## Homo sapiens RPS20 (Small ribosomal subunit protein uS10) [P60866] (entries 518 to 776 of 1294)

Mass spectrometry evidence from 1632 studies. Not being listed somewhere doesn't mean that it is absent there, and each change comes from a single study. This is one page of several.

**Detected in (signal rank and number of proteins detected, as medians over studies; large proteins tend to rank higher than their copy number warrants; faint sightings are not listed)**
TIG-3 cells: rank 670 of 6700 (1 study)
WaGa cells (Homo sapiens with Merkel cell polyomavirus): rank 530 of 4200 (1 study)
memory T cells: rank 610 of 5500 (1 study)
gastric tumor tissue immune cells: rank 340 of 1600 (1 study)
U1 cells (Homo sapiens with Human immunodeficiency virus 1): rank 670 of 6400 (1 study)
cortical neurons: rank 390 of 2200 (1 study)
glioblastoma tumor: rank 470 of 3100 (1 study)
bone marrow stromal cells: rank 440 of 2800 (2 studies, 440 to 450)
KMS-34 cells: rank 570 of 4700 (1 study)
endometrial stromal cells: rank 300 of 1300 (1 study)
ovary: rank 500 of 3600 (2 studies, 500 to 510)
adipose tissue mast cells: rank 460 of 3000 (1 study)
tumor-associated macrophages: rank 580 of 4700 (2 studies, 430 to 720)
OKF6/TERT1 cells: rank 550 of 4100 (1 study)
monocyte-derived dendritic cells: rank 390 of 2100 (1 study)
SNU-387 cells: rank 680 of 6300 (2 studies, 66 to 1300)
thymus: rank 470 of 3100 (1 study)
HPAC cells: rank 420 of 2400 (3 studies, 270 to 1000)
medulloblastoma tumor: rank 780 of 8300 (1 study)
BeWo b30 cells: rank 540 of 4000 (1 study)
iPSC-derived neural stem cells (Homo sapiens with Dengue virus): rank 330 of 1500 (1 study)
UPMM3 cells: rank 490 of 3200 (1 study)
trophectoderm stem cells: rank 470 of 3000 (1 study)
HepAD38 cells: rank 580 of 4400 (1 study)
Ewing sarcoma cells: rank 740 of 7300 (1 study)
lung: rank 480 of 3100 (11 studies, middle half 370 to 590)
colorectal adenoma: rank 630 of 5200 (2 studies, 240 to 1000)
CFPAC-1 cells: rank 410 of 2200 (2 studies, 320 to 500)
T47D cells: rank 570 of 4300 (8 studies, middle half 240 to 1300)
NCH82 cells: rank 450 of 2600 (1 study)
Calu-3 cells: rank 760 of 7400 (2 studies, 160 to 1300)
pancreatic duct-like organoids: rank 630 of 5200 (2 studies, 520 to 740)
pancreatic stellate cells: rank 450 of 2600 (2 studies, 230 to 680)
HK-2 cells (Homo sapiens with Severe acute respiratory syndrome coronavirus 2): rank 580 of 4300 (1 study)
stem cell-derived cardiomyocyte aggregates: rank 560 of 4000 (1 study)
BT-20 cells: rank 690 of 6000 (2 studies, 180 to 1200)
Huh7 cells (Homo sapiens with Poliovirus): rank 380 of 1800 (1 study)
epidermis: rank 340 of 1400 (4 studies, 160 to 370)
decidua: rank 390 of 1900 (1 study)
pancreatic ductal adenocarcinoma cells: rank 340 of 1400 (1 study)
epidermal keratinocytes: rank 490 of 2900 (3 studies, 200 to 1000)
HPB-ALL cells: rank 510 of 3200 (1 study)
adrenal gland: rank 720 of 6300 (3 studies, 220 to 1800)
skin: rank 450 of 2400 (14 studies, middle half 270 to 650)
esophagus: rank 480 of 2800 (6 studies, 68 to 1200)
RPMI-8226 cells: rank 640 of 4900 (3 studies, 270 to 660)
ileum: rank 550 of 3500 (1 study)
NUGC-4 cells: rank 450 of 2300 (1 study)
KM12L4a cells: rank 700 of 5600 (1 study)
colon submucosa/wall: rank 510 of 3000 (1 study)
frontal lobe: rank 510 of 3000 (1 study)
peripheral blood leukocytes: rank 600 of 4100 (1 study)
low-density neutrophils: rank 540 of 3200 (1 study)
prostate: rank 480 of 2500 (4 studies, 190 to 1300)
colon mucosa: rank 580 of 3700 (4 studies, 290 to 880)
cerebral cortex: rank 640 of 4600 (6 studies, 110 to 1400)
K029A cells: rank 770 of 6600 (1 study)
lung alveoli: rank 390 of 1700 (1 study)
HCC38 cells: rank 300 of 960 (1 study)
bone marrow-derived mesenchymal stromal cells: rank 240 of 650 (1 study)
OVSAHO cells: rank 680 of 5000 (1 study)
breast lobules: rank 290 of 900 (1 study)
glioblastoma cells: rank 580 of 3600 (7 studies, 86 to 1200)
BT12 cells: rank 470 of 2400 (1 study)
cardiac microtissue: rank 560 of 3300 (1 study)
MRC-5 cells: rank 570 of 3500 (3 studies, 350 to 1500)
colorectal tumor: rank 620 of 4000 (5 studies, 200 to 1100)
thyroid: rank 430 of 1900 (3 studies, 310 to 840)
gingiva: rank 370 of 1400 (1 study)
saliva (microbial community with Homo sapiens): rank 330 of 1100 (1 study)
iPSC-derived cardiomyocyte differentiation culture: rank 650 of 4400 (1 study)
T2 cells: rank 680 of 4700 (1 study)
tumor interstitial fluid: rank 470 of 2200 (1 study)
T-ALL cells: rank 690 of 4800 (2 studies, 370 to 1000)
hepatocyte-like cells: rank 570 of 3300 (1 study)
iPSC-derived endothelial cells: rank 820 of 6700 (1 study)
myocardium: rank 530 of 2800 (1 study)
Huh7 cells (Homo sapiens with SARS coronavirus): rank 800 of 6500 (1 study)
skin mast cells: rank 540 of 2900 (1 study)
1BR3-hTERT cells: rank 870 of 7400 (1 study)
UPMM2 cells: rank 550 of 3000 (1 study)
endometrial organoids: rank 330 of 1100 (1 study)
placenta: rank 450 of 2000 (2 studies, 360 to 550)
HaCaT cells (Homo sapiens with Human alphaherpesvirus 1): rank 770 of 5800 (1 study)
regulatory T cells: rank 570 of 3100 (1 study)
SW1990 cells: rank 850 of 7000 (1 study)
breast tumor: rank 580 of 3200 (9 studies, middle half 470 to 690)
BT-474 cells: rank 780 of 5800 (4 studies, 180 to 3000)
placenta barrier model: rank 860 of 7000 (1 study)
outer foreskin: rank 250 of 600 (1 study)
chorionic villus: rank 270 of 680 (1 study)
chorionic villi: rank 350 of 1100 (2 studies, 290 to 420)
air-liquid interface bronchial epithelial cultures (Homo sapiens with Rhinovirus C): rank 460 of 1900 (1 study)
perirhinal cortex: rank 740 of 4900 (1 study)
pericytes (Homo sapiens with Severe acute respiratory syndrome coronavirus 2): rank 850 of 6500 (1 study)
entorhinal cortex: rank 730 of 4800 (1 study)
conventional CD4+ T cells: rank 580 of 3000 (1 study)
distal colon: rank 420 of 1600 (1 study)
umbilical cord blood: rank 500 of 2200 (1 study)
urinary bladder: rank 590 of 3100 (2 studies, 270 to 910)
3D bone model: rank 620 of 3300 (1 study)
glomeruli: rank 660 of 3800 (2 studies, 640 to 690)
reticulocytes: rank 370 of 1200 (1 study)
AC16 cells (Homo sapiens with Severe acute respiratory syndrome coronavirus 2): rank 720 of 4400 (1 study)
placental villi (Homo sapiens with Zika virus): rank 620 of 3200 (1 study)
CD4+CCR6+ T cells: rank 770 of 5000 (1 study)
proximal colon: rank 430 of 1600 (1 study)
SUM159PT cells: rank 810 of 5600 (6 studies, 51 to 2400)
medulloblastoma: rank 960 of 7700 (2 studies, 750 to 1200)
substantia nigra: rank 760 of 4800 (3 studies, 470 to 1000)
endothelial cells: rank 570 of 2700 (2 studies, 130 to 1000)
LN-229 cells: rank 490 of 2000 (2 studies, 320 to 660)
A-498 cells: rank 800 of 5300 (2 studies, 350 to 1300)
macrophages: rank 690 of 3900 (1 study)
pancreatic tumor: rank 790 of 5100 (4 studies, 660 to 1600)
MDA-MB-468 cells: rank 830 of 5600 (5 studies, 280 to 2300)
heart: rank 580 of 2800 (5 studies, 260 to 1100)
carotid atherosclerotic plaque: rank 750 of 4400 (1 study)
pericytes (Homo sapiens with Human immunodeficiency virus 1 with Severe acute respiratory syndrome coronavirus 2): rank 900 of 6500 (1 study)
lung airway cells: rank 430 of 1500 (1 study)
inner foreskin: rank 270 of 580 (1 study)
RT-112 cells: rank 570 of 2600 (2 studies, 140 to 1000)
dermal microvascular endothelial cells: rank 920 of 6700 (2 studies, 680 to 1200)
bile duct: rank 590 of 2800 (2 studies, 240 to 940)
skull: rank 730 of 4200 (2 studies, 530 to 930)
astrocytes (Homo sapiens with Human immunodeficiency virus 1 with Severe acute respiratory syndrome coronavirus 2): rank 840 of 5600 (1 study)
Huh1 cells: rank 870 of 5900 (2 studies, 71 to 1700)
brain: rank 780 of 4700 (5 studies, 480 to 2100)
cartilage chondrocytes: rank 640 of 3100 (1 study)
CaOV3 cells: rank 820 of 5000 (1 study)
skin-derived mast cells: rank 740 of 4100 (1 study)
subcutaneous adipose tissue: rank 720 of 3900 (3 studies, 710 to 1600)
mammary epithelial and breast cancer cell lines: rank 760 of 4300 (1 study)
KURAMOCHI cells: rank 830 of 5100 (1 study)
meninges: rank 610 of 2800 (2 studies, 570 to 660)
SEM cells: rank 1100 of 8100 (1 study)
pancreatic tumor stroma: rank 520 of 1900 (1 study)
naive pluripotent stem cells: rank 780 of 4300 (1 study)
anterior lens capsule: rank 880 of 5500 (1 study)
iPSC-derived cortical neurons: rank 880 of 5500 (2 studies, 290 to 1500)
sensorimotor cortex: rank 680 of 3200 (1 study)
bronchoalveolar lavage fluid: rank 680 of 3300 (2 studies, 680 to 690)
placental villi: rank 690 of 3200 (1 study)
C-28/I2 cells: rank 750 of 3800 (1 study)
astrocytes (Homo sapiens with Severe acute respiratory syndrome coronavirus 2): rank 910 of 5600 (1 study)
proximal tubular epithelial cells: rank 970 of 6400 (1 study)
neutrophils: rank 680 of 3100 (4 studies, 300 to 2000)
visceral adipose tissue: rank 600 of 2400 (2 studies, 470 to 720)
Caco-2 cells (Homo sapiens with Severe acute respiratory syndrome coronavirus 2): rank 870 of 5100 (4 studies, 220 to 1100)
infrarenal aorta: rank 600 of 2300 (1 study)
THP-1 macrophages (Homo sapiens with Vaccinia virus): rank 1100 of 7200 (1 study)
iPSC-derived cardioids: rank 840 of 4600 (1 study)
H292 cells: rank 510 of 1700 (1 study)
pancreatic stroma: rank 560 of 2000 (1 study)
liver spheroids: rank 770 of 3700 (2 studies, 750 to 780)
middle temporal gyrus: rank 720 of 3200 (1 study)
high-grade glioma: rank 740 of 3500 (2 studies)
hCMEC/D3 cells: rank 940 of 5500 (2 studies, 210 to 1700)
spleen: rank 720 of 3200 (1 study)
SNU-423 cells: rank 1000 of 6600 (1 study)
anus: rank 640 of 2600 (1 study)
intervertebral disc (Homo sapiens with Mycobacterium tuberculosis): rank 480 of 1400 (1 study)
skeletal muscle fibers: rank 600 of 2200 (7 studies, 540 to 940)
adipocytes: rank 790 of 3700 (2 studies, 290 to 1300)
KCNR cells: rank 1200 of 8700 (1 study)
1411H cells: rank 590 of 2100 (1 study)
OE19 cells: rank 740 of 3200 (1 study)
fibroblasts (Homo sapiens with human cytomegalovirus): rank 1100 of 6600 (1 study)
muscle-tendon tissue: rank 710 of 3000 (1 study)
Mast97 cells: rank 1200 of 8700 (1 study)
KBM-7 cells: rank 1100 of 7500 (1 study)
NCI-H660 cells: rank 1300 of 9500 (1 study)
jejunal enteroids: rank 1100 of 6700 (1 study)
A549 cells (Homo sapiens with Human adenovirus C serotype 5): rank 990 of 5600 (1 study)
hair shaft: rank 280 of 440 (2 studies, 260 to 290)
left atrium: rank 960 of 5300 (1 study)
sputum: rank 620 of 2200 (2 studies, 340 to 910)
vertebra bone marrow: rank 980 of 5400 (1 study)
PANC-1 and stellate cell co-culture: rank 630 of 2200 (1 study)
MOLT-4 cells: rank 1000 of 5600 (2 studies, 490 to 1500)
cortical organoids: rank 930 of 4800 (5 studies, 240 to 1600)
embryoid bodies: rank 1100 of 7200 (1 study)
Huh7 cells (Homo sapiens with MERS coronavirus): rank 1100 of 6900 (1 study)
ARPE-19 cells: rank 1100 of 6600 (2 studies, 130 to 2100)
BPH1 cells: rank 540 of 1600 (1 study)
ovarian clear cell carcinoma cells: rank 1100 of 6100 (1 study)
articular cartilage: rank 340 of 630 (3 studies, 270 to 500)
UMRC-2 cells: rank 670 of 2400 (1 study)
HFFF-TERT fibroblasts: rank 1100 of 6900 (2 studies, 1100 to 1200)
sonicate fluid: rank 590 of 1900 (2 studies, 530 to 660)
intestinal organoids: rank 480 of 1200 (2 studies, 220 to 730)
brainstem: rank 880 of 4000 (1 study)
3D intestinal model: rank 460 of 1100 (1 study)
retina: rank 890 of 4100 (2 studies, 680 to 1100)
ocular surface: rank 560 of 1600 (1 study)
PeTa cells: rank 850 of 3700 (1 study)
LUHMES cells: rank 960 of 4700 (2 studies, 140 to 1800)
gastric tumor tissue: rank 540 of 1500 (1 study)
LNCaP-abl cells: rank 610 of 1900 (1 study)
glioblastoma stem cells: rank 760 of 2900 (2 studies, 450 to 1100)
fibroblastic foci: rank 630 of 2000 (2 studies, 280 to 980)
cerebral arteries: rank 290 of 430 (1 study)
GSC456 glioblastoma stem cells: rank 1200 of 7000 (1 study)
LNCaP AI cells: rank 1200 of 6700 (1 study)
A673 cells: rank 1100 of 5900 (2 studies, 620 to 1500)
MAST109 cells: rank 1300 of 8700 (1 study)
cervix: rank 300 of 460 (1 study)
TEX cells: rank 1200 of 6800 (1 study)
pericytes: rank 1100 of 6500 (1 study)
HFFF-TERT fibroblasts (Homo sapiens with Vaccinia virus): rank 1200 of 6900 (2 studies)
sperm: rank 910 of 4000 (7 studies, 270 to 1900)
gastric tumor stroma: rank 570 of 1500 (1 study)
type 2 skeletal muscle fibers: rank 630 of 1900 (1 study)
abdominal aorta: rank 350 of 600 (1 study)
coronary artery: rank 430 of 880 (1 study)
CA1 region of hippocampus: rank 1100 of 5300 (1 study)
Hs 578T cells: rank 1100 of 5600 (2 studies, 820 to 1400)
iPS cells: rank 840 of 3400 (5 studies, 100 to 1300)
right atrium: rank 1100 of 5200 (2 studies, 910 to 1200)
colon goblet cells: rank 1200 of 6800 (1 study)
type 1 skeletal muscle fibers: rank 640 of 1900 (1 study)
terminal ileum: rank 570 of 1500 (1 study)
paraganglioma: rank 860 of 3500 (1 study)
CHP-212 cells: rank 640 of 1900 (1 study)
left ventricle: rank 1000 of 5000 (5 studies, 570 to 1100)
kidney: rank 770 of 2700 (10 studies, middle half 510 to 1000)
metastatic pancreatic ductal adenocarcinoma tumor: rank 1200 of 7000 (1 study)
femoral artery: rank 890 of 3600 (1 study)
bladder cancer cell lines: rank 1000 of 4900 (1 study)
NALM-6 cells: rank 1300 of 8100 (1 study)
occipital cortex: rank 920 of 3800 (1 study)
stem cell-derived cerebral organoids: rank 1100 of 5600 (1 study)
MDA-MB-435 cells: rank 670 of 2000 (1 study)
parietal cortex: rank 910 of 3700 (1 study)
dentate gyrus: rank 1000 of 4900 (1 study)
skeletal muscle: rank 700 of 2200 (15 studies, middle half 560 to 1000)
Hep3B2.1-7 cells: rank 1200 of 6600 (1 study)
3D intestinal model (Homo sapiens with Entamoeba histolytica): rank 540 of 1200 (1 study)
intestine: rank 740 of 2400 (2 studies, 600 to 890)
C-33 A cells: rank 570 of 1400 (1 study)
RERF-LC-KJ cells: rank 880 of 3300 (1 study)
skeletal muscle myotubes: rank 910 of 3400 (2 studies, 240 to 1600)
white matter: rank 860 of 3100 (4 studies, 540 to 3500)
cerebellum: rank 960 of 3700 (5 studies, 670 to 2200)
urothelial tumor cells: rank 960 of 3700 (1 study)
Ewing sarcoma xenograft tumors (Homo sapiens with Mus musculus): rank 1200 of 5600 (1 study)
breast cell lines: rank 770 of 2300 (1 study)
MO3.13 cells: rank 710 of 2000 (3 studies, 340 to 890)
urothelial tumoroids: rank 980 of 3800 (1 study)
temporal lobe: rank 980 of 3800 (1 study)
N/TERT-1 keratinocytes: rank 1300 of 6900 (1 study)
oral squamous cell carcinoma tissue: rank 660 of 1700 (1 study)
breast: rank 820 of 2600 (5 studies, 320 to 930)
honeycomb cyst airway: rank 970 of 3500 (1 study)
hippocampus: rank 1100 of 4100 (4 studies, 690 to 1900)
SW1710 cells: rank 820 of 2500 (1 study)
tear fluid: rank 900 of 3000 (5 studies, 470 to 1500)
kidney tubular epithelial cells: rank 1600 of 9200 (1 study)
kidney cortex: rank 930 of 3100 (3 studies, 180 to 1100)